## PP_1631 (AMP nucleosidase) in Pseudomonas putida

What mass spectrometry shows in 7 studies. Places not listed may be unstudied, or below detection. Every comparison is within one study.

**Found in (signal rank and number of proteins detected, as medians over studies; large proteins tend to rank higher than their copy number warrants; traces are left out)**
- cultured cells | rank 1300 of 2000 (4 studies, 1200 to 1800)

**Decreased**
- engineered Pseudomonas putida KT2440 strain 2162 cells | gacA deletion vs parent strain | 2.8-fold (n=4)
- Pseudomonas putida KT2440 strain HGL0500 cultured in M9 glucose medium | isoprenol vs no isoprenol | quantified only in 0500 no isoprenol (n=3)
- Pseudomonas putida KT2440 strain HGL0640 cultured in M9 glucose medium | isoprenol vs no isoprenol | quantified only in 0640 no isoprenol (n=3)
- Pseudomonas putida KT2440 engineered strain 2595 | 24 h vs 8 h in deepwell plates | 3.4-fold (n=3)
- Pseudomonas putida KT2440 engineered strain 2595 | 48 h vs 8 h in deepwell plates | 2.1-fold (n=3)
- Pseudomonas putida KT2440 CRISPRi strains engineered for isoprenol production | CRISPRi PP_0368+PP_0437 vs control strain | 3.9-fold (n=3)
- Pseudomonas putida KT2440 CRISPRi strains engineered for isoprenol production | CRISPRi PP_0368+PP_0751+PP_4189 vs control strain | 2.8-fold (n=3)
- Pseudomonas putida KT2440 CRISPRi strains engineered for isoprenol production | CRISPRi PP_0812+PP_0815+PP_4189 vs control strain | 2.8-fold (n=3)
- Pseudomonas putida KT2440 cells in early exponential growth | 0.2 mM NaF vs no NaF in crcB deletion | 1.6-fold (n=3)